**Bifunctional polynucleotide phosphatase/kinase (Pnkp) in Mus musculus (entries 1 to 162 of 325)**

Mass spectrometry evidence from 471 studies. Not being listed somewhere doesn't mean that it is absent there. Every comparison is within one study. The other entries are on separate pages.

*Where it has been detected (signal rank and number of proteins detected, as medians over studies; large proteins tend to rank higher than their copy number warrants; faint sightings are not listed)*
* tendon | no. 84 of 2300 (1 study)
* primary neurons | no. 180 of 9200 (1 study)
* lung neutrophils | no. 190 of 4000 (2 studies, 160 to 230)
* bone marrow neutrophils | no. 210 of 3700 (4 studies, 88 to 360)
* γδT17 cells | no. 340 of 6100 (1 study)
* Hoxb8-derived neutrophils | no. 350 of 3900 (1 study)
* immortalized macrophages | no. 420 of 4900 (1 study)
* B cells | no. 510 of 6000 (3 studies, 500 to 2500)
* blood myeloid cells | no. 520 of 6000 (1 study)
* AML cells | no. 520 of 5600 (1 study)
* bone marrow inflammatory monocytes | no. 680 of 6700 (1 study)
* synovial fluid | no. 370 of 2000 (1 study)
* spleen B cells | no. 650 of 5900 (2 studies, 570 to 740)
* lineage-negative bone marrow cells | no. 550 of 4000 (1 study)
* naive CD4+ T cells | no. 520 of 3500 (4 studies, 410 to 840)
* forearm bone | no. 720 of 6400 (1 study)
* pelvis | no. 720 of 6100 (1 study)
* monocytic MDSCs | no. 410 of 1900 (1 study)
* activated CD4+ T cells | no. 660 of 4600 (2 studies, 570 to 740)
* bone marrow | no. 650 of 4400 (4 studies, 490 to 770)
* dendritic cells | no. 240 of 560 (1 study)
* bone marrow monocytes | no. 660 of 4100 (1 study)
* spermatocytes | no. 920 of 7000 (1 study)
* ovary | no. 940 of 6900 (2 studies, 360 to 1500)
* calvaria | no. 770 of 4600 (1 study)
* femur | no. 720 of 3700 (2 studies, 710 to 720)
* activated B cells | no. 1100 of 7800 (2 studies, 1000 to 1100)
* marginal zone B cells | no. 870 of 4900 (1 study)
* splenic marginal zone B cells | no. 870 of 4900 (1 study)
* naive CD8+ T cells | no. 860 of 4700 (2 studies, 670 to 1100)
* CD4+ T cells | no. 980 of 6100 (9 studies, middle half 760 to 1600)
* N9 microglia | no. 1000 of 6300 (1 study)
* mesangial cells | no. 750 of 3500 (1 study)
* preosteoclasts | no. 980 of 5600 (1 study)
* leukemia stem cells | no. 1000 of 6100 (2 studies, 440 to 1700)
* spleen T cells | no. 780 of 3300 (1 study)
* dorsal root ganglion macrophages | no. 580 of 1900 (1 study)
* bone marrow-derived dendritic cells (Mus musculus with Murine coronavirus) | no. 710 of 2600 (1 study)
* activated splenocytes | no. 1000 of 5000 (1 study)
* glomerular endothelial cells | no. 940 of 4000 (1 study)
* Th17 cells | no. 1000 of 4600 (2 studies, 760 to 1300)
* glomeruli | no. 1500 of 9700 (1 study)
* blood basophils | no. 920 of 3700 (1 study)
* induced regulatory T cells | no. 1000 of 3800 (1 study)
* bronchoalveolar lavage fluid | no. 590 of 1300 (2 studies, 560 to 620)
* liver endothelial cells | no. 1100 of 4100 (1 study)
* blood progenitor cells | no. 1600 of 8300 (1 study)
* peritoneal exudate cells | no. 1200 of 4700 (1 study)
* lymph node T cells | no. 1500 of 7000 (1 study)
* spermatogonia | no. 1400 of 5900 (2 studies, 1300 to 1500)
* peritoneal mast cells | no. 1300 of 4700 (1 study)
* microglia | no. 1400 of 6000 (9 studies, middle half 1300 to 1700)
* natural killer cells | no. 1300 of 4600 (1 study)
* Th2 cells | no. 1600 of 7200 (2 studies, 1100 to 2200)
* kidney glomerulus | no. 1800 of 8800 (1 study)
* kidney abscess (Mus musculus with Staphylococcus aureus) | no. 900 of 2100 (1 study)
* kidney medullary cells | no. 1300 of 4200 (1 study)
* splenic CD4+ T cells | no. 820 of 1700 (1 study)
* round spermatids | no. 1600 of 6100 (2 studies, 980 to 2200)
* T cells | no. 1400 of 5100 (4 studies, 780 to 2400)
* peritoneal macrophages | no. 1700 of 6800 (1 study)
* spinal cord macrophages | no. 1900 of 8400 (1 study)
* LM3 cells | no. 1600 of 5800 (1 study)
* NSC-34 cells | no. 1700 of 6300 (1 study)
* spleen | no. 1700 of 6300 (12 studies, middle half 1200 to 1800)
* B16 cells | no. 1600 of 5600 (1 study)
* bEnd.3 cells | no. 1600 of 5300 (2 studies, 1400 to 1700)
* alveolar type 2 cells | no. 1300 of 3700 (1 study)
* cytotoxic T cells | no. 1700 of 6600 (5 studies, 1400 to 2400)
* LLC cells | no. 1600 of 5500 (1 study)
* Hoxb8 progenitor cells | no. 1500 of 4800 (1 study)
* abscess interface (Mus musculus with Staphylococcus aureus) | no. 1000 of 2200 (1 study)
* CD8+ T cells | no. 1800 of 6500 (14 studies, middle half 1100 to 2300)
* podocytes | no. 1700 of 5500 (2 studies, 1400 to 2000)
* cultured microglia | no. 1900 of 7000 (1 study)
* lung tumor | no. 1700 of 5500 (1 study)
* splenic red pulp macrophages | no. 1900 of 6400 (1 study)
* preMegE bone marrow progenitors | no. 1500 of 4200 (1 study)
* bone marrow-derived dendritic cells | no. 1300 of 2900 (2 studies, 970 to 1600)
* paw skin | no. 2000 of 6900 (2 studies, 1100 to 2900)
* RAW264.7 cells | no. 1700 of 5100 (4 studies, 1200 to 1800)
* Hepa 1-6 cells | no. 2100 of 7800 (1 study)
* activated T cells | no. 1200 of 2300 (1 study)
* immortalized bone marrow-derived macrophages | no. 1600 of 4400 (5 studies, 1200 to 2900)
* iKras PDAC cells | no. 1700 of 5100 (1 study)
* testis | no. 2000 of 6600 (6 studies, 660 to 2900)
* AML12 cells | no. 1600 of 4100 (3 studies, 1500 to 3000)
* muscle stem cells | no. 1900 of 5900 (2 studies, 820 to 3000)
* cortical astrocytes | no. 2000 of 6500 (1 study)
* KPK cells | no. 1500 of 3700 (1 study)
* pancreatic cancer organoids | no. 1800 of 5100 (1 study)
* KP-1 cells | no. 1500 of 3600 (1 study)
* blastocyst | no. 1700 of 4400 (3 studies, 1600 to 1800)
* T-cell blasts | no. 1600 of 4100 (1 study)
* BV-2 cells | no. 2000 of 6100 (4 studies, 1400 to 3000)
* alveolar macrophages | no. 1600 of 4000 (1 study)
* cortical GFP-negative cells | no. 1600 of 3900 (2 studies, 1200 to 2100)
* IMG microglial cells | no. 2300 of 7700 (2 studies, 2000 to 2700)
* inhibitory forebrain neurons | no. 1600 of 3800 (1 study)
* small cell lung cancer cells | no. 2000 of 5700 (1 study)
* preCFU-E bone marrow progenitors | no. 1800 of 4400 (1 study)
* neocortex | no. 2000 of 5100 (1 study)
* cancer-associated fibroblasts | no. 2100 of 5500 (1 study)
* thymus | no. 2500 of 7800 (3 studies, 2400 to 2500)
* hematopoietic progenitor cells | no. 2300 of 6600 (1 study)
* bone marrow-derived macrophages | no. 2100 of 5600 (10 studies, middle half 2000 to 2100)
* J774A.1 cells | no. 2200 of 5900 (1 study)
* osteoclasts | no. 1700 of 3400 (1 study)
* Ba/F3 cells | no. 2000 of 4900 (3 studies, 1700 to 2700)
* saliva | no. 1500 of 2700 (1 study)
* retina | no. 1900 of 4500 (9 studies, middle half 1700 to 3100)
* neural retina | no. 2200 of 6200 (2 studies, 1900 to 2600)
* large intestine | no. 2500 of 7300 (1 study)
* reprogrammed hepatocytes | no. 1800 of 3800 (1 study)
* mIMCD-3 cells | no. 2100 of 5100 (2 studies, 2000 to 2100)
* BMA3.1A7 cells | no. 2200 of 5500 (1 study)
* B16-F10 cells | no. 2500 of 7400 (1 study)
* intestinal crypts | no. 1900 of 4100 (1 study)
* pluripotent stem cells | no. 2500 of 7000 (1 study)
* cortical thymic epithelial cells | no. 1600 of 2900 (1 study)
* colon (Mus musculus with Citrobacter rodentium) | no. 2100 of 4700 (1 study)
* brain endothelial cells | no. 2200 of 5500 (3 studies, 1600 to 2500)
* lung | no. 2400 of 6300 (14 studies, middle half 2000 to 2800)
* embryonic fibroblasts | no. 2400 of 6400 (19 studies, middle half 2200 to 2700)
* jejunum | no. 2200 of 5400 (3 studies, 2000 to 2900)
* gonadal adipose tissue | no. 2400 of 6400 (1 study)
* forebrain | no. 2700 of 7600 (1 study)
* sublingual gland | no. 1900 of 3900 (1 study)
* hepatoma cells | no. 2900 of 8600 (1 study)
* intestinal epithelial cells | no. 2700 of 7300 (1 study)
* MEF cells | no. 2300 of 5100 (1 study)
* thoracic aorta | no. 2800 of 7900 (1 study)
* colon epithelium (Mus musculus with Citrobacter rodentium) | no. 2500 of 6300 (1 study)
* bone marrow pro/pre-B cells | no. 2100 of 4200 (1 study)
* C2C12 cells | no. 2700 of 7200 (1 study)
* cortical cultures (Mus musculus with Human alphaherpesvirus 1) | no. 2100 of 4100 (1 study)
* cortex | no. 2700 of 6700 (1 study)
* GT1-7 cells | no. 2000 of 3700 (1 study)
* pancreatic cancer cells | no. 2800 of 7100 (1 study)
* dentate gyrus | no. 2300 of 4700 (1 study)
* submandibular gland | no. 2100 of 3900 (1 study)
* RAW264.7 cells (Mus musculus with Streptococcus suis) | no. 1800 of 2800 (1 study)
* retinal progenitor cells | no. 2300 of 4700 (1 study)
* MutuDC cells | no. 2700 of 6400 (1 study)
* glomerulus | no. 2400 of 5100 (4 studies, 1900 to 2900)
* primary myoblasts | no. 2600 of 6000 (1 study)
* subcutaneous adipose tissue | no. 3200 of 8700 (1 study)
* mini-oocytes | no. 2600 of 6000 (1 study)
* hepatocytes | no. 2800 of 6600 (3 studies, 2200 to 3200)
* cortical neurons | no. 2800 of 6900 (3 studies, 2700 to 3700)
* pancreas | no. 3000 of 7400 (2 studies, 2900 to 3000)
* heart | no. 2400 of 4800 (12 studies, middle half 2300 to 3100)
* visceral adipose tissue | no. 3300 of 8700 (1 study)
* neuroblastoma tumor | no. 3200 of 8200 (2 studies, 2600 to 3700)
* spinal cord neural stem cells | no. 2600 of 5400 (1 study)
* cortical cultures | no. 2300 of 4200 (1 study)
* Hoxb8-FL cells | no. 1800 of 2600 (1 study)
* liver | no. 2600 of 5600 (58 studies, middle half 2000 to 3100)
* dorsal root ganglion | no. 3400 of 8800 (2 studies, 2500 to 4200)
* embryo head | no. 3100 of 7400 (1 study)
* gonadal white adipocytes | no. 3200 of 7600 (1 study)
* nucleus pulposus | no. 2400 of 4300 (1 study)